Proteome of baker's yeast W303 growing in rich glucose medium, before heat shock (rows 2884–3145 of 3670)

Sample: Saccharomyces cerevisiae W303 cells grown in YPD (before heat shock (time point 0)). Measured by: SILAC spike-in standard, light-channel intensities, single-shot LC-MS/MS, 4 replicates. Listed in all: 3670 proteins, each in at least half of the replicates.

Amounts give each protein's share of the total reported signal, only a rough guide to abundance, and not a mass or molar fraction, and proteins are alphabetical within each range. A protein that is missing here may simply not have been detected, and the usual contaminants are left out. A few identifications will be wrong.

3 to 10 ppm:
* ADY2
* AGE1
* ALD2
* APJ1
* ART5
* ATE1
* ATG7
* CDC1
* CNM67
* CUE3
* CWC27
* DMA1
* DSD1
* EAF3
* GAL83
* GPI12
* GPN2
* GYP8
* HPC2
* HSL7
* IES5
* IML1
* IZH2
* LCB5
* LMO1
* LRO1
* MAM3
* MET3
* MET4
* NAT3
* NHP6A
* PBP2
* PDE2
* PHO5
* POL32
* POR2
* POS5
* PRP9
* PSY4
* PXR1
* RAD5
* RAV1
* RNH202
* RNR3
* ROY1
* RPB3
* RRP46
* RXT3
* SDC1
* SEH1
* SKO1
* SNF2
* SNX3
* SPC34
* SPC72
* SYG1
* TAF13
* TGL1
* TOS7
* WTM2
* YDR262W
* YDR541C
* YER034W
* YLR173W
* YLR287C-A – RPS30A SGDID:S000004278, Chr XII from 712725-712537,713158-713156, reverse complement, Verified ORF, Protein component of the small (40S) ribosomal subunit
* YOR097C

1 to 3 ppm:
* ACE2
* ADA2
* AFR1
* AGP2
* AIM14
* AIM3
* APL1
* ARG82
* AST2
* ATG34
* AVT1
* BCK1
* BNA7
* BRE2
* BRF1
* BUD13
* BUD17
* BUD2
* CAC2
* CBF2
* CEM1
* CFT1
* CHS6
* CIN2
* CLF1
* COA6
* COG7
* COQ3
* COX14
* CPR2
* CSC1
* CSE2
* CTK3
* CWC2
* DAD2
* DAP1
* DCR2
* DGA1
* DML1
* EAF1
* EAF5
* ECM2
* ELM1
* EMP24
* ERG24
* FAR7
* FKH1
* FLC3
* FMN1
* FPK1
* FUI1
* FUN14
* GDB1
* GIP3
* GIS4
* GLN3
* GPN3
* GUF1
* HER2
* HMX1
* HPA3
* HSH155
* HUA2
* HUL5
* IAH1
* IFH1
* ILV6
* IMO32
* INM2
* IOC3
* IOC4
* IRA1
* JLP2
* JNM1
* KEX2
* KOG1
* KTR7
* LAC1
* LAM5
* LAS17
* LOT6
* MCP2
* MDM10
* MHO1
* MHT1
* MNL2
* MNS1
* MOB2
* MOD5
* MON1
* MPT5
* MRF1
* MRPL22
* MSL5
* MSS4
* MTM1
* MZM1
* NAR1
* NBP35
* NDC80
* NNR1
* NSI1
* NTH2
* NUC1
* NUD1
* NUF2
* NUR1
* OCA4
* OGG1
* OKP1
* ORC3
* ORC5
* PAD1
* PAH1
* PEF1
* PEX3
* PEX8
* PFK26
* PIG2
* PIR1
* PMU1
* POP6
* POP7
* PPN1
* PRP2
* PRP46
* PSF1
* PSK2
* PSY2
* RER2
* RIB2
* RIF1
* RIM101
* RIM8
* RKM2
* RMD5
* RME1
* ROD1
* RPN14
* RXT2
* SAC7
* SBE22
* SIP1
* SIR4
* SKG1
* SKG3
* SKM1
* SNU66
* SPP2
* SPT23
* SPT8
* SRN2
* SSL2
* STR3
* SUR1/CSH1
* SYN8
* TAF8
* TAH1
* TCM62
* TEM1
* TFB6
* TFC8
* TGL3
* THP3
* TIP41
* TOF2
* TOR2
* TPK3
* TRS130
* UFE1
* URE2
* USA1
* VAM3
* VHC1
* VPS20
* VPS3
* VPS72
* VSB1
* YAE1
* YBP2
* YBR220C
* YCS4
* YIH1
* YJR098C
* YKR078W
* YLR361C-A
* YMD8
* YNR065C
* YOR020W-A
* YPL247C
* YPR147C
* YRF1-6/YML133C/YRF1-2/…
* YSC84
* YSY6
* ZIM17
* ZRG17